gatad2b (Transcriptional repressor p66-beta) in Danio rerio [A0A8M1N9R4]

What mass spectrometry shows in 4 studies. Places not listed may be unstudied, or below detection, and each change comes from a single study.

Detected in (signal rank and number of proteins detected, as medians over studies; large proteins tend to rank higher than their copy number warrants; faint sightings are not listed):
embryo	no. 1300 of 7700 (1 study)
PAC2 cells	no. 1800 of 6400 (1 study)
larva	no. 3700 of 6000 (1 study)
ventricle	no. 3400 of 5000 (1 study)

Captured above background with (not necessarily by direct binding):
AHA-labeled (4 mM, 48 h) vs unlabeled control [BONCAT (DBCO-agarose click) pull-downs from whole zebrafish larvae]: quantified only in AHA 48 h (n=3)